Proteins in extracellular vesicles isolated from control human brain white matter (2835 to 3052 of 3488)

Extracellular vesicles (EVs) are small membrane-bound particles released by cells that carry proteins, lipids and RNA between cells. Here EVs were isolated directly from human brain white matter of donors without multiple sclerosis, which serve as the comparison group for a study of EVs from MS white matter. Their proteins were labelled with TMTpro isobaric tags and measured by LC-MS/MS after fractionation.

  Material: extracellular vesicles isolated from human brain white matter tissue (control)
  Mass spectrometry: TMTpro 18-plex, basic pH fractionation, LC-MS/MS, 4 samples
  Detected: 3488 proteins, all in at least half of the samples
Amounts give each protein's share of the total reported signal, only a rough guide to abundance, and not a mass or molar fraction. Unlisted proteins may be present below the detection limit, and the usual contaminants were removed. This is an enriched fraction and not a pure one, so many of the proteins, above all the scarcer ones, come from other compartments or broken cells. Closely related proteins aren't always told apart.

  CLUH, Clustered mitochondria protein homolog [A0A494C0R8] — 21 ppm
  SLC17A6, Vesicular glutamate transporter 2 [Q9P2U8] — 21 ppm, annotated in: cytoplasmic vesicle and secretory vesicle
  NOLC1, Nucleolar and coiled-body phosphoprotein 1 [A0A0A0MRM9] — 21 ppm
  ZMPSTE24, CAAX prenyl protease 1 homolog [O75844] — 21 ppm, annotated in: endoplasmic reticulum and nucleus
  NCKIPSD, NCK-interacting protein with SH3 domain [Q9NZQ3] — 21 ppm, annotated in: nucleus
  UBQLN4, Ubiquilin-4 [Q9NRR5] — 21 ppm, annotated in: nucleus and cytoplasm
  GOLIM4, Golgi integral membrane protein 4 [O00461] — 21 ppm, annotated in: Golgi and endosome membrane
  SNRNP200, U5 small nuclear ribonucleoprotein 200 kDa helicase [O75643] — 21 ppm, annotated in: nucleus
  ACACA, Acetyl-CoA carboxylase 1 [Q13085] — 21 ppm, annotated in: cytoplasm and cytosol
  COL14A1, Collagen alpha-1(XIV) chain [Q05707] — 21 ppm, annotated in: secreted and extracellular space
  ACSL1, Long-chain-fatty-acid--CoA ligase 1 [B7Z3Z9] — 21 ppm
  NPM2, Nucleoplasmin-2 [E5RFQ8] — 21 ppm
  ELAVL4, ELAV-like protein [A0A494C0F8] — 21 ppm
  ANKRD29, Ankyrin repeat domain-containing protein 29 [Q8N6D5] — 21 ppm
  CEP170B, Centrosomal protein of 170 kDa protein B [Q9Y4F5] — 21 ppm, annotated in: cytoplasm and cytoskeleton
  TIMM8B, Mitochondrial import inner membrane translocase subunit [G3XAN8] — 21 ppm
  RALBP1, RalA-binding protein 1 [Q15311] — 21 ppm, annotated in: cell membrane and cytoplasm
  POTEJ, POTE ankyrin domain family member J [P0CG39] — 21 ppm
  GUCY1A1, Guanylate cyclase soluble subunit alpha-1 [Q02108] — 21 ppm, annotated in: cytoplasm
  CTNNA1, Catenin alpha-1 [P35221] — 21 ppm, annotated in: cytoplasm and cytoskeleton
  PIP4P1, Type 1 phosphatidylinositol 4,5-bisphosphate 4-phosphatase [Q86T03] — 21 ppm, annotated in: late endosome membrane and lysosome
  SYNJ2BP, Synaptojanin-2-binding protein [P57105] — 21 ppm, annotated in: mitochondrion
  CORO7-PAM16, Coronin [A0A0A6YYL4] — 20 ppm
  ITIH1, Inter-alpha-trypsin inhibitor heavy chain H1 [P19827] — 20 ppm, annotated in: secreted
  DAGLB, Diacylglycerol lipase-beta [Q8NCG7] — 20 ppm, annotated in: cell membrane
  KCNA6, Potassium voltage-gated channel subfamily A member 6 [P17658] — 20 ppm, annotated in: cell membrane
  CDC42BPA, Serine/threonine-protein kinase MRCK alpha [Q5VT25] — 20 ppm, annotated in: cytoplasm and cell projection
  C8orf82, UPF0598 protein C8orf82 [H0YF29] — 20 ppm
  ALOX5, Polyunsaturated fatty acid 5-lipoxygenase [P09917] — 20 ppm, annotated in: cytoplasm and nucleus
  NEK9, Serine/threonine-protein kinase Nek9 [A0A7I2V454] — 20 ppm
  CRPPA, D-ribitol-5-phosphate cytidylyltransferase [A4D126] — 20 ppm, annotated in: cytoplasm and cytosol
  SLC27A1, Long-chain fatty acid transport protein 1 [Q6PCB7] — 20 ppm, annotated in: cell membrane and endomembrane system
  KIF5A, Kinesin heavy chain isoform 5A [Q12840] — 20 ppm, annotated in: cytoplasm and perinuclear region
  RAF1, RAF proto-oncogene serine/threonine-protein kinase [P04049] — 20 ppm, annotated in: cytoplasm and cell membrane
  LDAH, Lipid droplet-associated hydrolase [A0A0A0MSH6] — 20 ppm
  VAMP7, Vesicle-associated membrane protein 7 [P51809] — 20 ppm, annotated in: cytoplasmic vesicle and secretory vesicle membrane
  DAAM2, Disheveled-associated activator of morphogenesis 2 [A0A0J9YYF7] — 20 ppm
  NEU4, Sialidase-4 [Q8WWR8] — 20 ppm, annotated in: cell membrane and endoplasmic reticulum
  INPP5K, Inositol polyphosphate 5-phosphatase K [Q9BT40] — 20 ppm, annotated in: endoplasmic reticulum and cytoplasm
  ROBO1, Roundabout homolog 1 [A0A087WZ85] — 20 ppm
  FBXL16, F-box/LRR-repeat protein 16 [Q8N461] — 20 ppm
  PPP1R3D, Protein phosphatase 1 regulatory subunit 3D [O95685] — 20 ppm
  HOMER2, Homer protein homolog 2 [Q9NSB8] — 20 ppm, annotated in: cytoplasm and cell membrane
  SLC12A9, Solute carrier family 12 member 9 [Q9BXP2] — 20 ppm, annotated in: cell membrane and lysosome
  PIPSL, Putative PIP5K1A and PSMD4-like protein [A2A3N6] — 20 ppm, annotated in: cytoplasm
  TPBG, Trophoblast glycoprotein [Q13641] — 20 ppm, annotated in: cell membrane
  PPP2CA, Serine/threonine-protein phosphatase 2A catalytic subunit alpha isoform [P67775] — 20 ppm, annotated in: cytoplasm and nucleus
  RPL35, Large ribosomal subunit protein uL29 [P42766] — 20 ppm, annotated in: cytoplasm
  ATOX1, Copper transport protein ATOX1 [E5RGN3] — 20 ppm
  TMC8, Transmembrane channel-like protein 8 [Q8IU68] — 19 ppm, annotated in: endoplasmic reticulum and Golgi
  FLYWCH2, FLYWCH family member 2 [I3L4I0] — 19 ppm
  CAD, Multifunctional protein CAD [P27708] — 19 ppm, annotated in: cytoplasm and nucleus
  APC, Adenomatous polyposis coli protein [P25054] — 19 ppm, annotated in: cell junction and adherens junction
  SVOP, Synaptic vesicle 2-related protein [Q8N4V2] — 19 ppm, annotated in: cytoplasmic vesicle and secretory vesicle
  SAR1B, GTP-binding protein SAR1b [D6R9R5] — 19 ppm
  FAM169A, Soluble lamin-associated protein of 75 kDa [D6RB01] — 19 ppm
  SPARC, Osteonectin [F5GY03] — 19 ppm
  NES, Nestin [P48681] — 19 ppm
  ATP13A1, Endoplasmic reticulum transmembrane helix translocase [Q9HD20] — 19 ppm, annotated in: endoplasmic reticulum
  RRAGC, Ras-related GTP-binding protein C [Q9HB90] — 19 ppm, annotated in: cytoplasm and nucleus
  RPS6KA2, Ribosomal protein S6 kinase [F2Z2J1] — 19 ppm
  LXN, Latexin [Q9BS40] — 19 ppm, annotated in: cytoplasm
  PALLD, Palladin [Q8WX93] — 19 ppm, annotated in: cytoplasm and cytoskeleton
  IGSF11, Immunoglobulin superfamily member 11 [C9JMW0] — 19 ppm
  EML4, Echinoderm microtubule-associated protein-like 4 [Q9HC35] — 19 ppm, annotated in: cytoplasm and cytoskeleton
  GHDC, GH3 domain-containing protein [Q8N2G8] — 19 ppm, annotated in: endoplasmic reticulum and nucleus
  RHEB, GTP-binding protein Rheb [Q15382] — 19 ppm, annotated in: endomembrane system and lysosome
  USP32, Ubiquitinyl hydrolase 1 [K7EQL6] — 19 ppm
  SBF2, Myotubularin-related protein 13 [A0A6Q8PHP8] — 19 ppm
  MYL6B, Myosin light chain 6B [P14649] — 19 ppm
  PYCR3, Pyrroline-5-carboxylate reductase 3 [Q53H96] — 19 ppm, annotated in: cytoplasm
  SEMA4B, Semaphorin-4B [H0YMZ3] — 19 ppm
  NUP54, Nucleoporin p54 [Q7Z3B4] — 19 ppm, annotated in: nucleus and nuclear pore complex
  PODXL2, Podocalyxin-like protein 2 [Q9NZ53] — 19 ppm, annotated in: membrane
  CACNB1, Voltage-dependent L-type calcium channel subunit beta-1 [Q02641] — 19 ppm, annotated in: cell membrane and sarcolemma
  SNRPD1, Small nuclear ribonucleoprotein Sm D1 [P62314] — 19 ppm, annotated in: cytoplasm and cytosol
  ABI3, ABI gene family member 3 [Q9P2A4] — 19 ppm, annotated in: cytoplasm
  LMO7, LIM domain only protein 7 [E9PMT2] — 19 ppm
  CALM1, Calmodulin-1 [G3V479] — 19 ppm
  GK, Glycerol kinase [P32189] — 19 ppm, annotated in: mitochondrion and nucleus
  DDR1, Receptor protein-tyrosine kinase [A0A0G2JNZ7] — 19 ppm
  VPS26C, Vacuolar protein sorting-associated protein 26C [A8MTY9] — 18 ppm
  TBL1XR1, F-box-like/WD repeat-containing protein TBL1XR1 [Q9BZK7] — 18 ppm, annotated in: nucleus
  HNRNPDL, Heterogeneous nuclear ribonucleoprotein D-like [O14979] — 18 ppm, annotated in: nucleus and cytoplasm
  ATAD3A, ATPase family AAA domain-containing protein 3A [Q9NVI7] — 18 ppm, annotated in: mitochondrion
  AKR7A3, Aldo-keto reductase family 7 member A3 [O95154] — 18 ppm, annotated in: cytoplasm
  PCYOX1L, Prenylcysteine oxidase-like [E7EVZ5] — 18 ppm
  GALM, Galactose mutarotase [Q96C23] — 18 ppm, annotated in: cytoplasm
  TRMT112, Multifunctional methyltransferase subunit TRM112-like protein [Q9UI30] — 18 ppm, annotated in: nucleus and nucleoplasm
  SLC2A13, Proton myo-inositol cotransporter [Q96QE2] — 18 ppm, annotated in: cell membrane
  C7, Complement component C7 [P10643] — 18 ppm, annotated in: secreted and target cell membrane
  GRM7, Metabotropic glutamate receptor 7 [H7C3K2] — 18 ppm
  FCGRT, IgG receptor FcRn large subunit p51 [P55899] — 18 ppm, annotated in: cell membrane and endosome membrane
  ENTPD3, Ectonucleoside triphosphate diphosphohydrolase 3 [O75355] — 18 ppm, annotated in: cell membrane
  SCIN, Scinderin [Q9Y6U3] — 18 ppm, annotated in: cytoplasm and cytoskeleton
  TPR, Nucleoprotein TPR [P12270] — 18 ppm, annotated in: nucleus and nuclear pore complex
  COPS7A, COP9 signalosome complex subunit 7a [F5GYF7] — 18 ppm
  AHSG, Alpha-2-HS-glycoprotein [P02765] — 18 ppm, annotated in: secreted
  KIAA0319L, Dyslexia-associated protein KIAA0319-like protein [E7EN73] — 18 ppm
  CARM1, Histone-arginine methyltransferase CARM1 [Q86X55] — 18 ppm, annotated in: nucleus and cytoplasm
  FUBP3, Far upstream element-binding protein 3 [Q96I24] — 18 ppm, annotated in: nucleus
  NAA25, N-alpha-acetyltransferase 25, NatB auxiliary subunit [Q14CX7] — 18 ppm, annotated in: cytoplasm
  PAXX, Protein PAXX [Q9BUH6] — 18 ppm, annotated in: nucleus and chromosome
  MMAB, Corrinoid adenosyltransferase MMAB [Q96EY8] — 18 ppm, annotated in: mitochondrion
  NIBAN1, Protein Niban 1 [Q9BZQ8] — 18 ppm, annotated in: cytoplasm and membrane
  REPS1, RalBP1-associated Eps domain-containing protein 1 [Q96D71] — 18 ppm, annotated in: membrane and clathrin-coated pit
  ARHGAP26, Rho GTPase-activating protein 26 [A0A2R8YGB3] — 18 ppm
  WDR17, WD repeat-containing protein 17 [E7ESC9] — 18 ppm
  PTPRG, Receptor-type tyrosine-protein phosphatase gamma [P23470] — 18 ppm, annotated in: membrane
  SPNS1, Protein spinster homolog 1 [Q9H2V7] — 18 ppm, annotated in: lysosome and mitochondrion
  IL6ST, Interleukin-6 receptor subunit beta [P40189] — 18 ppm, annotated in: cell membrane and secreted
  WASH6P, WAS protein family homolog 6 [Q9NQA3] — 18 ppm, annotated in: early endosome membrane and recycling endosome membrane
  ITPK1, Inositol-tetrakisphosphate 1-kinase [Q13572] — 18 ppm
  BTF3, Basic transcription factor 3, isoform CRA_c [A0A7I2V5Y3] — 18 ppm
  DGUOK, Deoxyguanosine kinase, mitochondrial [Q16854] — 18 ppm, annotated in: mitochondrion
  MAGI1, Membrane-associated guanylate kinase, WW and PDZ domain-containing protein 1 [Q96QZ7] — 18 ppm, annotated in: cell junction and tight junction
  EIF3D, Eukaryotic translation initiation factor 3 subunit D [O15371] — 18 ppm, annotated in: cytoplasm
  ARHGEF2, Guanine nucleotide exchange factor H1 [V9GYM8] — 18 ppm
  SQOR, Sulfide:quinone oxidoreductase, mitochondrial [Q9Y6N5] — 18 ppm, annotated in: mitochondrion
  FBXO3, F-box only protein 3 [G3V1E0] — 18 ppm
  MEGF6, Multiple epidermal growth factor-like domains protein 6 [O75095] — 18 ppm, annotated in: secreted
  SEMA4C, Semaphorin-4C [Q9C0C4] — 18 ppm, annotated in: postsynaptic density membrane and cytoplasmic vesicle
  WNT7B, Protein Wnt [A8K0G1] — 17 ppm
  ANP32B, Acidic leucine-rich nuclear phosphoprotein 32 family member B [Q92688] — 17 ppm, annotated in: nucleus and cytoplasm
  RBBP4, Histone-binding protein RBBP4 [Q09028] — 17 ppm, annotated in: nucleus and chromosome
  SYAP1, Synapse-associated protein 1 [Q96A49] — 17 ppm, annotated in: cytoplasm and perinuclear region
  SMARCC2, SWI/SNF complex subunit SMARCC2 [Q8TAQ2] — 17 ppm, annotated in: nucleus
  TMEM132A, Transmembrane protein 132A [Q24JP5] — 17 ppm, annotated in: Golgi and endoplasmic reticulum
  RHOT1, Mitochondrial Rho GTPase [H7BXZ6] — 17 ppm
  RPS29, Small ribosomal subunit protein uS14 [P62273] — 17 ppm, annotated in: cytoplasm and cytosol
  RAB15, Ras-related protein Rab-15 [P59190] — 17 ppm, annotated in: cell membrane
  ZER1, Protein zer-1 homolog [Q7Z7L7] — 17 ppm
  DCN, Decorin [P07585] — 17 ppm, annotated in: secreted and extracellular space
  KCND3, A-type voltage-gated potassium channel KCND3 [Q9UK17] — 17 ppm, annotated in: cell membrane and sarcolemma
  ABCA5, Cholesterol transporter ABCA5 [Q8WWZ7] — 17 ppm, annotated in: Golgi and lysosome
  EIF2S2, Eukaryotic translation initiation factor 2 subunit 2 [P20042] — 17 ppm, annotated in: cytoplasm and cytosol
  RMDN1, Regulator of microtubule dynamics protein 1 [H0YC67] — 17 ppm
  EIF3G, Eukaryotic translation initiation factor 3 subunit G [K7ENA8] — 17 ppm
  GSTM5, Glutathione S-transferase Mu 5 [P46439] — 17 ppm, annotated in: cytoplasm
  BRINP1, BMP/retinoic acid-inducible neural-specific protein 1 [O60477] — 17 ppm, annotated in: cytoplasm
  PCBD2, Pterin-4-alpha-carbinolamine dehydratase 2 [Q9H0N5] — 17 ppm
  LSM6, U6 snRNA-associated Sm-like protein LSm6 [P62312] — 17 ppm, annotated in: cytoplasm and nucleus
  TNKS1BP1, 182 kDa tankyrase-1-binding protein [Q9C0C2] — 17 ppm, annotated in: nucleus and cytoplasm
  ITSN2, Intersectin-2 [Q9NZM3] — 17 ppm, annotated in: cytoplasm
  NEB, Nebulin [P20929] — 17 ppm, annotated in: cytoplasm and myofibril
  CTH, Cystathionine gamma-lyase [P32929] — 17 ppm, annotated in: cytoplasm
  THBD, Thrombomodulin [P07204] — 17 ppm, annotated in: membrane
  RPL9, Large ribosomal subunit protein uL6 [P32969] — 17 ppm, annotated in: cytoplasm
  CKM, Creatine kinase M-type [P06732] — 17 ppm, annotated in: cytoplasm
  GAPVD1, GTPase-activating protein and VPS9 domain-containing protein 1 [Q14C86] — 17 ppm, annotated in: membrane and endosome
  DPP9, Dipeptidyl peptidase 9 [Q86TI2] — 17 ppm, annotated in: cytoplasm and cytosol
  TMOD1, Tropomodulin-1 [P28289] — 17 ppm, annotated in: cytoplasm and cytoskeleton
  TRIM47, E3 ubiquitin-protein ligase TRIM47 [Q96LD4] — 17 ppm, annotated in: cytoplasm and nucleus
  RIC8A, Chaperone Ric-8A [Q9NPQ8] — 17 ppm, annotated in: cytoplasm and cell cortex
  SLC25A24, Mitochondrial adenyl nucleotide antiporter SLC25A24 [Q6NUK1] — 17 ppm, annotated in: mitochondrion
  PCDH7, Protocadherin-7 [O60245] — 17 ppm, annotated in: cell membrane
  PIP4K2C, Phosphatidylinositol 5-phosphate 4-kinase type-2 gamma [Q8TBX8] — 17 ppm, annotated in: endoplasmic reticulum and cytoplasm
  UMPS, Uridine 5'-monophosphate synthase [P11172] — 17 ppm
  FLT1, Vascular endothelial growth factor receptor 1 [P17948] — 16 ppm, annotated in: cell membrane and endosome
  VPS25, Vacuolar protein-sorting-associated protein 25 [Q9BRG1] — 16 ppm, annotated in: cytoplasm and endosome membrane
  MINDY2, Ubiquitin carboxyl-terminal hydrolase [J3KNL7] — 16 ppm
  PHAF1, Phagosome assembly factor 1 [Q9BSU1] — 16 ppm, annotated in: cytoplasm and preautophagosomal structure
  PDE1C, Dual specificity calcium/calmodulin-dependent 3',5'-cyclic nucleotide phosphodiesterase 1C [Q14123] — 16 ppm, annotated in: lysosome
  SHOC2, Leucine-rich repeat protein SHOC-2 [X6RI37] — 16 ppm
  DIAPH1, Protein diaphanous homolog 1 [H9KV28] — 16 ppm
  POR, NADPH--cytochrome P450 reductase [P16435] — 16 ppm, annotated in: endoplasmic reticulum
  ATP6V1G1, V-type proton ATPase subunit G 1 [O75348] — 16 ppm, annotated in: apical cell membrane
  MB, Myoglobin [B0QYF8] — 16 ppm
  DNAJA2, DnaJ homolog subfamily A member 2 [O60884] — 16 ppm, annotated in: membrane
  PPIH, Peptidyl-prolyl cis-trans isomerase [C9JQD4] — 16 ppm
  MERTK, Receptor protein-tyrosine kinase [A0A087WZQ5] — 16 ppm
  SLC25A18, Mitochondrial glutamate carrier 2 [Q9H1K4] — 16 ppm, annotated in: mitochondrion
  STARD3NL, STARD3 N-terminal-like protein [O95772] — 16 ppm, annotated in: late endosome membrane
  RNF11, RING finger protein 11 [Q9Y3C5] — 16 ppm, annotated in: early endosome and recycling endosome
  EFR3A, Protein EFR3 homolog A [Q14156] — 16 ppm, annotated in: cell membrane and cytoplasm
  NUDT16L1, Tudor-interacting repair regulator protein [K7EIN2] — 16 ppm
  LYPLAL1, Lysophospholipase-like protein 1 [Q5VWZ2] — 16 ppm, annotated in: cytoplasm and cytosol
  GALE, UDP-glucose 4-epimerase [Q14376] — 16 ppm
  HSPE1-MOB4, 10 kDa heat shock protein, mitochondrial [S4R3N1] — 16 ppm
  ARFGEF3, Brefeldin A-inhibited guanine nucleotide-exchange protein 3 [Q5TH69] — 16 ppm, annotated in: cytoplasm and cytoplasmic vesicle
  KIT, Mast/stem cell growth factor receptor Kit [P10721] — 16 ppm, annotated in: cell membrane and cytoplasm
  NAALAD2, N-acetylated-alpha-linked acidic dipeptidase 2 [Q9Y3Q0] — 16 ppm, annotated in: cell membrane
  KRT7, Keratin, type II cytoskeletal 7 [P08729] — 16 ppm, annotated in: cytoplasm
  PURB, Transcriptional regulator protein Pur-beta [Q96QR8] — 16 ppm, annotated in: nucleus
  CDKN1B, Cyclin-dependent kinase inhibitor 1B [P46527] — 16 ppm, annotated in: nucleus and cytoplasm
  IGKV2D-28, Immunoglobulin kappa variable 2D-28 [A0A5H1ZRS2] — 16 ppm
  LMBRD2, G-protein coupled receptor-associated protein LMBRD2 [Q68DH5] — 16 ppm, annotated in: cell membrane
  TBCC, Tubulin-specific chaperone C [Q15814] — 16 ppm, annotated in: cytoplasm
  REXO2, Oligoribonuclease, mitochondrial [H0YGR4] — 16 ppm
  FOXK1, Forkhead box protein K1 [P85037] — 16 ppm, annotated in: nucleus and cytoplasm
  LRP2, Low-density lipoprotein receptor-related protein 2 [P98164] — 16 ppm, annotated in: apical cell membrane and endosome lumen
  VPS35L, VPS35 endosomal protein-sorting factor-like [C9J7I2] — 16 ppm
  TMEM231, Transmembrane protein 231 [Q9H6L2] — 16 ppm, annotated in: cell projection and cilium membrane
  FNTB, Protein farnesyltransferase subunit beta [P49356] — 16 ppm
  NUDT14, Uridine diphosphate glucose pyrophosphatase NUDT14 [O95848] — 16 ppm, annotated in: cytoplasm
  CTSA, Lysosomal protective protein [P10619] — 16 ppm, annotated in: lysosome
  ENPP2, Ectonucleotide pyrophosphatase/phosphodiesterase family member 2 [E7EUF1] — 16 ppm
  AGPAT1, 1-acyl-sn-glycerol-3-phosphate acyltransferase alpha [Q99943] — 16 ppm, annotated in: endoplasmic reticulum
  UEVLD, Ubiquitin-conjugating enzyme E2 variant 3 [Q8IX04] — 15 ppm
  TCIRG1, V-type proton ATPase 116 kDa subunit a 3 [Q13488] — 15 ppm, annotated in: membrane
  HCN1, Potassium/sodium hyperpolarization-activated cyclic nucleotide-gated channel 1 [O60741] — 15 ppm, annotated in: cell membrane
  MTM1, Myotubularin [Q13496] — 15 ppm, annotated in: cytoplasm and cell membrane
  WDR54, WD repeat-containing protein 54 [Q9H977] — 15 ppm, annotated in: vesicle and cytoplasm
  EPPK1, Epiplakin [P58107] — 15 ppm, annotated in: cytoplasm and cytoskeleton
  NUDT4, Diphosphoinositol polyphosphate phosphohydrolase 2 [Q9NZJ9] — 15 ppm, annotated in: cytoplasm
  ADH1B, All-trans-retinol dehydrogenase [V9HW50] — 15 ppm
  PBDC1, Protein PBDC1 [Q9BVG4] — 15 ppm
  SEC23B, Protein transport protein Sec23B [Q15437] — 15 ppm, annotated in: cytoplasmic vesicle and copii-coated vesicle membrane
  WDR47, WD repeat-containing protein 47 [O94967] — 15 ppm, annotated in: cytoplasm and cytoskeleton
  C2, Complement C2 [P06681] — 15 ppm, annotated in: secreted and cell surface
  LRRC4C, Leucine-rich repeat-containing protein 4C [Q9HCJ2] — 15 ppm, annotated in: postsynaptic cell membrane
  COPS7B, COP9 signalosome complex subunit 7b [Q9H9Q2] — 15 ppm, annotated in: cytoplasm and nucleus
  EFEMP1, EGF-containing fibulin-like extracellular matrix protein 1 [A0A0U1RQV3] — 15 ppm
  ANO10, Anoctamin-10 [Q9NW15] — 15 ppm, annotated in: cell membrane
  NDUFA11, NADH dehydrogenase [ubiquinone] 1 alpha subcomplex subunit 11 [Q86Y39] — 15 ppm, annotated in: mitochondrion
  PPP2R5A, Serine/threonine-protein phosphatase 2A 56 kDa regulatory subunit alpha isoform [Q15172] — 15 ppm, annotated in: cytoplasm and nucleus
  TANC2, Protein TANC2 [J3KRP9] — 15 ppm
  RTCA, RNA 3'-terminal phosphate cyclase [O00442] — 15 ppm, annotated in: nucleus and nucleoplasm